I79_022974 Heat shock cognate 71 kDa protein in Cricetulus griseus

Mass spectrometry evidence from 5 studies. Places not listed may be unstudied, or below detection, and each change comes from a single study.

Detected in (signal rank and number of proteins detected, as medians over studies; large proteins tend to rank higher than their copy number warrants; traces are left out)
CHO-K1 cells [rank 59 of 4400 (3 studies, 30 to 350)]
CHO-K1GS cells [rank 220 of 4700 (1 study)]

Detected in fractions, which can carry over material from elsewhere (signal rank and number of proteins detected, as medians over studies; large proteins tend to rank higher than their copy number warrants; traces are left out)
CHO cells, culture medium [rank 19 of 1400 (1 study)]
CHO cells, subcellular fractions pooled [rank 100 of 4600 (1 study)]